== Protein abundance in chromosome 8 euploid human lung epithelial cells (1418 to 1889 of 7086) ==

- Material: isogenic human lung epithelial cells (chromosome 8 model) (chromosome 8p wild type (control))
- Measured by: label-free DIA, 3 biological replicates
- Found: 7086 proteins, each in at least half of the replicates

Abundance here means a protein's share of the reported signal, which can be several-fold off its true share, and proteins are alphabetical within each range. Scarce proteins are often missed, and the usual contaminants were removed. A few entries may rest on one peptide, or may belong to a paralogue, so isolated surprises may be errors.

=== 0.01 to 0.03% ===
Gene name	Name
ABCD3	ATP-binding cassette sub-family D member 3
ABCF3	ATP-binding cassette sub-family F member 3
ACACA	Acetyl-CoA carboxylase 1
ACAD9	Complex I assembly factor ACAD9, mitochondrial
ACADVL	Very long-chain specific acyl-CoA dehydrogenase, mitochondrial
ACO1	Cytoplasmic aconitate hydratase
ACOT9	Acyl-coenzyme A thioesterase 9, mitochondrial
ACSL1	Long-chain-fatty-acid--CoA ligase 1
ACSS2	Acetyl-coenzyme A synthetase, cytoplasmic
ACY1	Aminoacylase-1
ADAR	Double-stranded RNA-specific adenosine deaminase
AIP	AH receptor-interacting protein
AKAP17A	A-kinase anchor protein 17A
AKR1A1	Aldo-keto reductase family 1 member A1
AKR7A2	Aflatoxin B1 aldehyde reductase member 2
ALCAM	CD166 antigen
ALDH16A1	Aldehyde dehydrogenase family 16 member A1
ANXA8	Annexin A8
AP1B1	AP-1 complex subunit beta-1
AP3M1	AP-3 complex subunit mu-1
AQR	RNA helicase aquarius
ARF6	ADP-ribosylation factor 6
ARHGEF1	Rho guanine nucleotide exchange factor 1
ARPC1B	Actin-related protein 2/3 complex subunit 1B
ATAD1	Outer mitochondrial transmembrane helix translocase
ATG2B	Autophagy-related protein 2 homolog B
ATP2B1	Plasma membrane calcium-transporting ATPase 1
ATP5F1E/ATP5F1EP2	ATP synthase F(1) complex subunit epsilon, mitochondrial
ATP5MK	ATP synthase F(0) complex subunit k, mitochondrial
ATP6V0D1	V-type proton ATPase subunit d 1
ATP6V1E1	V-type proton ATPase subunit E 1
ATP6V1G1	V-type proton ATPase subunit G 1
AURKAIP1	Small ribosomal subunit protein mS38
B2M	Beta-2-microglobulin
BAG6	Large proline-rich protein BAG6
BAX	Apoptosis regulator BAX
BCL2L1	Bcl-2-like protein 1
BICD2	Protein bicaudal D homolog 2
BOP1	Ribosome biogenesis protein BOP1
BRIX1	Ribosome biogenesis protein BRX1 homolog
BTF3	Transcription factor BTF3
BYSL	Bystin
C1orf122	Uncharacterized protein C1orf122
CARM1	Histone-arginine methyltransferase CARM1
CARS2	Probable cysteine--tRNA ligase, mitochondrial
CASP1	Caspase-1
CASP4	Caspase-4
CAVIN2	Caveolae-associated protein 2
CBFB	Core-binding factor subunit beta
CCAR1	Cell division cycle and apoptosis regulator protein 1
CCDC83	Coiled-coil domain-containing protein 83
CCS	Copper chaperone for superoxide dismutase
CD2AP	CD2-associated protein
CD2BP2	CD2 antigen cytoplasmic tail-binding protein 2
CD9	CD9 antigen
CDC42BPA	Serine/threonine-protein kinase MRCK alpha
CDK11B	Cyclin-dependent kinase 11B
CDK2	Cyclin-dependent kinase 2
CFL2	Cofilin-2
CHCHD2	Coiled-coil-helix-coiled-coil-helix domain-containing protein 2
CHD1	Chromodomain-helicase-DNA-binding protein 1
CHMP1B	Charged multivesicular body protein 1b
CHMP4A	Charged multivesicular body protein 4a
CIAPIN1	Anamorsin
CIRBP	Cold-inducible RNA-binding protein
CKAP5	Cytoskeleton-associated protein 5
CNIH4	Protein cornichon homolog 4
COA3	Cytochrome c oxidase assembly factor 3 homolog, mitochondrial
COASY	Bifunctional coenzyme A synthase
COMT	Catechol O-methyltransferase
COPG1	Coatomer subunit gamma-1
COPS2	COP9 signalosome complex subunit 2
COPS5	COP9 signalosome complex subunit 5
COPS6	COP9 signalosome complex subunit 6
COPS8	COP9 signalosome complex subunit 8
COX8A	Cytochrome c oxidase subunit 8A, mitochondrial
CPSF7	Cleavage and polyadenylation specificity factor subunit 7
CRYZ	Quinone oxidoreductase
CSK	Tyrosine-protein kinase CSK
CSNK2A1	Casein kinase II subunit alpha
CSTF2T	Cleavage stimulation factor subunit 2 tau variant
CTPS2	CTP synthase 2
CUL3	Cullin-3
CYP51A1	Lanosterol 14-alpha demethylase
DAD1	Dolichyl-diphosphooligosaccharide--protein glycosyltransferase subunit DAD1
DARS2	Aspartate--tRNA ligase, mitochondrial
DDX19A	ATP-dependent RNA helicase DDX19A
DDX41	Probable ATP-dependent RNA helicase DDX41
DDX46	Probable ATP-dependent RNA helicase DDX46
DDX47	Probable ATP-dependent RNA helicase DDX47
DECR1	2,4-dienoyl-CoA reductase [(3E)-enoyl-CoA-producing], mitochondrial
DHFR	Dihydrofolate reductase
DHRS2	Dehydrogenase/reductase SDR family member 2, mitochondrial
DKC1	H/ACA ribonucleoprotein complex subunit DKC1
DNAJC7	DnaJ homolog subfamily C member 7
DNAJC8	DnaJ homolog subfamily C member 8
DPM3	Dolichol-phosphate mannosyltransferase subunit 3
DRAP1	Dr1-associated corepressor
DRG2	Developmentally-regulated GTP-binding protein 2
ECH1	Delta(3,5)-Delta(2,4)-dienoyl-CoA isomerase, mitochondrial
ECPAS	Proteasome adapter and scaffold protein ECM29
EDC4	Enhancer of mRNA-decapping protein 4
EEF1A2	Elongation factor 1-alpha 2
EGFR	Epidermal growth factor receptor
EHD2	EH domain-containing protein 2
EHD4	EH domain-containing protein 4
EIF4EBP1	Eukaryotic translation initiation factor 4E-binding protein 1
EMC1	ER membrane protein complex subunit 1
ENAH	Protein enabled homolog
ENO2	Gamma-enolase
EPHX1	Epoxide hydrolase 1
ERAP1	Endoplasmic reticulum aminopeptidase 1
ERC1	ELKS/Rab6-interacting/CAST family member 1
ERLIN1	Erlin-1
EXOSC6	Exosome complex component MTR3
FAM83H	Protein FAM83H
FAM98A	Protein FAM98A
FBLIM1	Filamin-binding LIM protein 1
FOSL1	Fos-related antigen 1
FTSJ3	pre-rRNA 2'-O-ribose RNA methyltransferase FTSJ3
GALNT2	Polypeptide N-acetylgalactosaminyltransferase 2
GAPVD1	GTPase-activating protein and VPS9 domain-containing protein 1
GBP1	Guanylate-binding protein 1
GEMIN5	Gem-associated protein 5
GLS	Glutaminase kidney isoform, mitochondrial
GNA11	Guanine nucleotide-binding protein subunit alpha-11
GNB2	Guanine nucleotide-binding protein G(I)/G(S)/G(T) subunit beta-2
GOLT1B	Vesicle transport protein GOT1B
GORASP2	Golgi reassembly-stacking protein 2
GRWD1	Glutamate-rich WD repeat-containing protein 1
GSDMD	Gasdermin-D
GSDME	Gasdermin-E
GSK3A	Glycogen synthase kinase-3 alpha
GSPT1	Eukaryotic peptide chain release factor GTP-binding subunit ERF3A
GSTK1	Glutathione S-transferase kappa 1
GTF2I	General transcription factor II-I
GTPBP4	GTP-binding protein 4
H1-1	Histone H1.1
HAT1	Histone acetyltransferase type B catalytic subunit
HCCS	Holocytochrome c-type synthase
HCFC1	Host cell factor 1
HDAC2	Histone deacetylase 2
HEATR1	HEAT repeat-containing protein 1
HK2	Hexokinase-2
HP1BP3	Heterochromatin protein 1-binding protein 3
HPCAL1	Hippocalcin-like protein 1
HPSE	Heparanase
HRAS	GTPase HRas
HSBP1	Heat shock factor-binding protein 1
HSDL2	Hydroxysteroid dehydrogenase-like protein 2
HSPB6	Heat shock protein beta-6
HTATSF1	17S U2 SnRNP complex component HTATSF1
HUWE1	E3 ubiquitin-protein ligase HUWE1
IARS2	Isoleucine--tRNA ligase, mitochondrial
ICE2	Little elongation complex subunit 2
IDE	Insulin-degrading enzyme
IDH3G	Isocitrate dehydrogenase [NAD] subunit gamma, mitochondrial
IDI1	Isopentenyl-diphosphate Delta-isomerase 1
IER3IP1	Immediate early response 3-interacting protein 1
IFI16	Gamma-interferon-inducible protein 16
IGF2BP2	Insulin-like growth factor 2 mRNA-binding protein 2
IGF2BP3	Insulin-like growth factor 2 mRNA-binding protein 3
IMPA1	Inositol monophosphatase 1
IPO9	Importin-9
IRAK1	Interleukin-1 receptor-associated kinase 1
IRF3	Interferon regulatory factor 3
IRF6	Interferon regulatory factor 6
IST1	IST1 homolog
ITPK1	Inositol-tetrakisphosphate 1-kinase
KANK1	KN motif and ankyrin repeat domain-containing protein 1
KNTC1	Kinetochore-associated protein 1
KPNA4	Importin subunit alpha-3
KRR1	KRR1 small subunit processome component homolog
LAMTOR1	Ragulator complex protein LAMTOR1
LAMTOR3	Ragulator complex protein LAMTOR3
LANCL1	Glutathione S-transferase LANCL1
LDLR	Low-density lipoprotein receptor
LIN7C	Protein lin-7 homolog C
LPP	Lipoma-preferred partner
LRPAP1	Alpha-2-macroglobulin receptor-associated protein
LSM6	U6 snRNA-associated Sm-like protein LSm6
LSS	Lanosterol synthase
LUC7L	Putative RNA-binding protein Luc7-like 1
LYAR	Cell growth-regulating nucleolar protein
MACF1	Microtubule-actin cross-linking factor 1, isoforms 1/2/3/4/5
MAD2L1	Mitotic spindle assembly checkpoint protein MAD2A
MAK16	Protein MAK16 homolog
MAOA	Amine oxidase [flavin-containing] A
MAP1B	Microtubule-associated protein 1B
MAP3K7	Mitogen-activated protein kinase kinase kinase 7
MAVS	Mitochondrial antiviral-signaling protein
MCC	Colorectal mutant cancer protein
MCMBP	Mini-chromosome maintenance complex-binding protein
ME1	NADP-dependent malic enzyme
ME2	NAD-dependent malic enzyme, mitochondrial
METAP2	Methionine aminopeptidase 2
MISP	Mitotic interactor and substrate of PLK1
MMS19	MMS19 nucleotide excision repair protein homolog
MOB1B/MOB1A	MOB kinase activator 1B
MOCS3	Adenylyltransferase and sulfurtransferase MOCS3
MOGS	Mannosyl-oligosaccharide glucosidase
MORF4L2	Mortality factor 4-like protein 2
MRE11	Double-strand break repair protein MRE11
MRPL17	Large ribosomal subunit protein bL17m
MRPL19	Large ribosomal subunit protein bL19m
MRPL23	Large ribosomal subunit protein uL23m
MRPL24	Large ribosomal subunit protein uL24m
MRPL34	Large ribosomal subunit protein bL34m
MRPL37	Large ribosomal subunit protein mL37
MRPL38	Large ribosomal subunit protein mL38
MRPL39	Large ribosomal subunit protein mL39
MRPL47	Large ribosomal subunit protein uL29m
MRPS18B	Small ribosomal subunit protein mS40
MRPS22	Small ribosomal subunit protein mS22
MRPS23	Small ribosomal subunit protein mS23
MSH2	DNA mismatch repair protein Msh2
MSH6	DNA mismatch repair protein Msh6
MSMO1	Methylsterol monooxygenase 1
MT-ATP8	ATP synthase F(0) complex subunit 8
MTHFD2	Bifunctional methylenetetrahydrofolate dehydrogenase/cyclohydrolase, mitochondrial
MTREX	Exosome RNA helicase MTR4
MYG1	MYG1 exonuclease
NAGK	N-acetyl-D-glucosamine kinase
NCLN	BOS complex subunit NCLN
NDRG3	Protein NDRG3
NDUFA10	NADH dehydrogenase [ubiquinone] 1 alpha subcomplex subunit 10, mitochondrial
NDUFA9	NADH dehydrogenase [ubiquinone] 1 alpha subcomplex subunit 9, mitochondrial
NDUFAB1	Acyl carrier protein, mitochondrial
NDUFAF3	NADH dehydrogenase [ubiquinone] 1 alpha subcomplex assembly factor 3
NDUFB1	NADH dehydrogenase [ubiquinone] 1 beta subcomplex subunit 1
NDUFS1	NADH-ubiquinone oxidoreductase 75 kDa subunit, mitochondrial
NDUFS2	NADH dehydrogenase [ubiquinone] iron-sulfur protein 2, mitochondrial
NDUFS8	NADH dehydrogenase [ubiquinone] iron-sulfur protein 8, mitochondrial
NDUFV1	NADH dehydrogenase [ubiquinone] flavoprotein 1, mitochondrial
NIFK	MKI67 FHA domain-interacting nucleolar phosphoprotein
NIP7	60S ribosome subunit biogenesis protein NIP7 homolog
NMD3	60S ribosomal export protein NMD3
NNMT	Nicotinamide N-methyltransferase
NNT	NAD(P) transhydrogenase, mitochondrial
NOL9	Polynucleotide 5'-hydroxyl-kinase NOL9
NOSIP	Nitric oxide synthase-interacting protein
NRAS	GTPase NRas
NSA2	Ribosome biogenesis protein NSA2 homolog
NT5DC1	5'-nucleotidase domain-containing protein 1
NT5DC2	5'-nucleotidase domain-containing protein 2
NTMT1	N-terminal Xaa-Pro-Lys N-methyltransferase 1
NUDCD2	NudC domain-containing protein 2
NUDT1	Oxidized purine nucleoside triphosphate hydrolase
NUP133	Nuclear pore complex protein Nup133
NUP37	Nucleoporin Nup37
NUP98	Nuclear pore complex protein Nup98-Nup96
NXF1	Nuclear RNA export factor 1
OXSR1	Serine/threonine-protein kinase OSR1
P4HA2	Prolyl 4-hydroxylase subunit alpha-2
PAIP1	Polyadenylate-binding protein-interacting protein 1
PALLD	Palladin
PCBD2	Pterin-4-alpha-carbinolamine dehydratase 2
PCBP3	Poly(rC)-binding protein 3
PCK2	Phosphoenolpyruvate carboxykinase [GTP], mitochondrial
PCNP	PEST proteolytic signal-containing nuclear protein
PCYOX1	Prenylcysteine oxidase 1
PCYOX1L	Prenylcysteine oxidase 1-like
PDCD6	Programmed cell death protein 6
PDHB	Pyruvate dehydrogenase E1 component subunit beta, mitochondrial
PDLIM4	PDZ and LIM domain protein 4
PDS5B	Sister chromatid cohesion protein PDS5 homolog B
PFAS	Phosphoribosylformylglycinamidine synthase
PGM1	Phosphoglucomutase-1
PHF5A	PHD finger-like domain-containing protein 5A
PIP4K2C	Phosphatidylinositol 5-phosphate 4-kinase type-2 gamma
PLAA	Phospholipase A-2-activating protein
PLD3	5'-3' exonuclease PLD3
PLK1	Serine/threonine-protein kinase PLK1
PLOD1	Procollagen-lysine,2-oxoglutarate 5-dioxygenase 1
PLPBP	Pyridoxal phosphate homeostasis protein
PMM2	Phosphomannomutase 2
PNN	Pinin
POLDIP2	Polymerase delta-interacting protein 2
POLR1G	DNA-directed RNA polymerase I subunit RPA34
POLR2E	DNA-directed RNA polymerases I, II, and III subunit RPABC1
POLR2H	DNA-directed RNA polymerases I, II, and III subunit RPABC3
POLR2K	DNA-directed RNA polymerases I, II, and III subunit RPABC4
POR	NADPH--cytochrome P450 reductase
PPCS	Phosphopantothenate--cysteine ligase
PPIE	Peptidyl-prolyl cis-trans isomerase E
PPIH	Peptidyl-prolyl cis-trans isomerase H
PPIL1	Peptidyl-prolyl cis-trans isomerase-like 1
PPP1R13L	RelA-associated inhibitor
PPP2CA	Serine/threonine-protein phosphatase 2A catalytic subunit alpha isoform
PPP2R5D	Serine/threonine-protein phosphatase 2A 56 kDa regulatory subunit delta isoform
PPP5C	Serine/threonine-protein phosphatase 5
PPP6R3	Serine/threonine-protein phosphatase 6 regulatory subunit 3
PRDX4	Peroxiredoxin-4
PROCR	Endothelial protein C receptor
PRPF3	U4/U6 small nuclear ribonucleoprotein Prp3
PRPF4	U4/U6 small nuclear ribonucleoprotein Prp4
PRPF40A	Pre-mRNA-processing factor 40 homolog A
PRPS1	Ribose-phosphate pyrophosphokinase 1
PSIP1	PC4 and SFRS1-interacting protein
PSMD4	26S proteasome non-ATPase regulatory subunit 4
PSMD9	26S proteasome non-ATPase regulatory subunit 9
PSPC1	Paraspeckle component 1
PTBP3	Polypyrimidine tract-binding protein 3
PTGES2	Prostaglandin E synthase 2
PUM3	Pumilio homolog 3
PWP2	Periodic tryptophan protein 2 homolog
PXN	Paxillin
PYCR2	Pyrroline-5-carboxylate reductase 2
PYGL	Glycogen phosphorylase, liver form
PYM1	Partner of Y14 and mago
Q6ZUT4	Putative uncharacterized protein FLJ43343
RAB13	Ras-related protein Rab-13
RAB18	Ras-related protein Rab-18
RAB1A	Ras-related protein Rab-1A
RAB32	Ras-related protein Rab-32
RAB5B	Ras-related protein Rab-5B
RABGGTA	Geranylgeranyl transferase type-2 subunit alpha
RAE1	mRNA export factor RAE1
RALB	Ras-related protein Ral-B
RANBP2	E3 SUMO-protein ligase RanBP2
RAP1GDS1	Rap1 GTPase-GDP dissociation stimulator 1
RBBP7	Histone-binding protein RBBP7
RCN2	Reticulocalbin-2
RELA	Transcription factor p65
RFC5	Replication factor C subunit 5
RHEB	GTP-binding protein Rheb
RHOG	Rho-related GTP-binding protein RhoG
RNASEH2A	Ribonuclease H2 subunit A
RNF114	E3 ubiquitin-protein ligase RNF114
RO60	RNA-binding protein RO60
RPA2	Replication protein A 32 kDa subunit
RPA3	Replication protein A 14 kDa subunit
RPL26L1	Ribosomal protein uL24-like
RPL37	Large ribosomal subunit protein eL37
RPL7L1	Ribosomal protein uL30-like
RPS29	Small ribosomal subunit protein uS14
RRS1	Ribosome biogenesis regulatory protein homolog
RSU1	Ras suppressor protein 1
RTCA	RNA 3'-terminal phosphate cyclase
RTN3	Reticulon-3
RTRAF	RNA transcription, translation and transport factor protein
S100A13	Protein S100-A13
SAE1	SUMO-activating enzyme subunit 1
SART1	U4/U6.U5 tri-snRNP-associated protein 1
SART3	Spliceosome associated factor 3, U4/U6 recycling protein
SCARB2	Lysosome membrane protein 2
SCD	Stearoyl-CoA desaturase
SCP2	Sterol carrier protein 2
SCRN1	Secernin-1
SEC13	Protein SEC13 homolog
SEC24C	Protein transport protein Sec24C
SEPTIN10	Septin-10
SEPTIN11	Septin-11
SF3A3	Splicing factor 3A subunit 3
SH2D4A	SH2 domain-containing protein 4A
SHMT1	Serine hydroxymethyltransferase, cytosolic
SKIC8	Superkiller complex protein 8
SLC25A13	Electrogenic aspartate/glutamate antiporter SLC25A13, mitochondrial
SLC25A22	Mitochondrial glutamate carrier 1
SLC25A25/SLC25A23	Mitochondrial adenyl nucleotide antiporter SLC25A25
SLC35B2	Adenosine 3'-phospho 5'-phosphosulfate transporter 1
SLC7A1	High affinity cationic amino acid transporter 1
SLK	STE20-like serine/threonine-protein kinase
SMAP	Small acidic protein
SMARCA1	SWI/SNF-related matrix-associated actin-dependent regulator of chromatin subfamily A member 1
SMARCA5	SWI/SNF-related matrix-associated actin-dependent regulator of chromatin subfamily A member 5
SMC1A	Structural maintenance of chromosomes protein 1A
SNRNP40	U5 small nuclear ribonucleoprotein 40 kDa protein
SNRPC	U1 small nuclear ribonucleoprotein C
SNRPF	Small nuclear ribonucleoprotein F
SNW1	SNW domain-containing protein 1
SNX1	Sorting nexin-1
SNX12	Sorting nexin-12
SNX2	Sorting nexin-2
SON	Protein SON
SPCS1	Signal peptidase complex subunit 1
SPCS3	Signal peptidase complex subunit 3
SRA1	Steroid receptor RNA activator 1
SRC	Proto-oncogene tyrosine-protein kinase Src
SRP72	Signal recognition particle subunit SRP72
STX7	Syntaxin-7
SUCLA2	Succinate--CoA ligase [ADP-forming] subunit beta, mitochondrial
SUGT1	Protein SGT1 homolog
SURF6	Surfeit locus protein 6
SYAP1	Synapse-associated protein 1
TAGLN	Transgelin
TAPBP	Tapasin
THOP1	Thimet oligopeptidase
TIA1	Cytotoxic granule associated RNA binding protein TIA1
TIGAR	Fructose-2,6-bisphosphatase TIGAR
TIMM50	Mitochondrial import inner membrane translocase subunit TIM50
TIMM8A	Mitochondrial import inner membrane translocase subunit Tim8 A
TIMP1	Metalloproteinase inhibitor 1
TJP2	Tight junction protein 2
TM9SF2	Transmembrane 9 superfamily member 2
TMEM115	Transmembrane protein 115
TMEM97	Sigma intracellular receptor 2
TNC	Tenascin
TOM1L2	TOM1-like protein 2
TOMM20	Mitochondrial import receptor subunit TOM20 homolog
TOMM6	Mitochondrial import receptor subunit TOM6 homolog
TOP2A	DNA topoisomerase 2-alpha
TOP2B	DNA topoisomerase 2-beta
TP53BP1	TP53-binding protein 1
TP53I3	Quinone oxidoreductase PIG3
TPD52	Tumor protein D52
TPP1	Tripeptidyl-peptidase 1
TRAPPC3	Trafficking protein particle complex subunit 3
TSFM	Elongation factor Ts, mitochondrial
TSPO	Translocator protein
TSR1	Pre-rRNA-processing protein TSR1 homolog
TWF2	Twinfilin-2
TXNRD2	Thioredoxin reductase 2, mitochondrial
UBA6	Ubiquitin-like modifier-activating enzyme 6
UBAP2	Ubiquitin-associated protein 2
UBE2Z	Ubiquitin-conjugating enzyme E2 Z
UBIAD1	UbiA prenyltransferase domain-containing protein 1
UBL5	Ubiquitin-like protein 5
UCHL5	Ubiquitin carboxyl-terminal hydrolase isozyme L5
UCK2	Uridine-cytidine kinase 2
UNC45A	Protein unc-45 homolog A
UQCRQ	Cytochrome b-c1 complex subunit 8
UROD	Uroporphyrinogen decarboxylase
USP39	Ubiquitin carboxyl-terminal hydrolase 39
UTP14A	U3 small nucleolar RNA-associated protein 14 homolog A
UTP15	U3 small nucleolar RNA-associated protein 15 homolog
VAMP8	Vesicle-associated membrane protein 8
VASP	Vasodilator-stimulated phosphoprotein
VPS33A	Vacuolar protein sorting-associated protein 33A
VPS4A	Vacuolar protein sorting-associated protein 4A
WARS1	Tryptophan--tRNA ligase, cytoplasmic
WDR18	WD repeat-containing protein 18
WDR3	WD repeat-containing protein 3
XPO5	Exportin-5
XPO7	Exportin-7
YKT6	Synaptobrevin homolog YKT6
ZC3H15	Zinc finger CCCH domain-containing protein 15
ZMYM4	Zinc finger MYM-type protein 4
ZNF185	Zinc finger protein 185

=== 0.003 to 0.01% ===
Gene	Description
ACOT8	Acyl-coenzyme A thioesterase 8
BLMH	Bleomycin hydrolase
CAB39	Calcium-binding protein 39
CHP1	Calcineurin B homologous protein 1
DFFA	DNA fragmentation factor subunit alpha
ELP1	Elongator complex protein 1
EXOSC8	Exosome complex component RRP43
FAM98B	Protein FAM98B
FHL1	Four and a half LIM domains protein 1
IMPDH1	Inosine-5'-monophosphate dehydrogenase 1
ITGA5	Integrin alpha-5
LZIC	Protein LZIC
M6PR	Cation-dependent mannose-6-phosphate receptor
MED20	Mediator of RNA polymerase II transcription subunit 20
MIA3	Transport and Golgi organization protein 1 homolog
MLEC	Malectin
MRPL41	Large ribosomal subunit protein mL41
MRPS27	Small ribosomal subunit protein mS27
NCEH1	Neutral cholesterol ester hydrolase 1
NOC2L	Nucleolar complex protein 2 homolog
NUDT2	Bis(5'-nucleosyl)-tetraphosphatase [asymmetrical]
PCBD1	Pterin-4-alpha-carbinolamine dehydratase
POLR2F	DNA-directed RNA polymerases I, II, and III subunit RPABC2
QDPR	Dihydropteridine reductase
RAD50	DNA repair protein RAD50
RBM26	RNA-binding protein 26
SMC2	Structural maintenance of chromosomes protein 2
SRPRB	Signal recognition particle receptor subunit beta
SYNJ2BP	Synaptojanin-2-binding protein
TIPRL	TIP41-like protein
UBR4	E3 ubiquitin-protein ligase UBR4
YAP1	Transcriptional coactivator YAP1
YTHDF3	YTH domain-containing family protein 3